DIS3-like exonuclease 2 (dis3l2), Danio rerio [E7F350]

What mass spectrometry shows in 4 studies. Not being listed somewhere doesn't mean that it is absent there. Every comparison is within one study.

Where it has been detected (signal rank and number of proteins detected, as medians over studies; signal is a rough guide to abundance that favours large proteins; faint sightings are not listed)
PAC2 cells — no. 2300 of 6400 (1 study)
liver — no. 3000 of 5200 (1 study)
larval trunk — no. 3900 of 6800 (1 study)
embryo — no. 4500 of 7700 (1 study)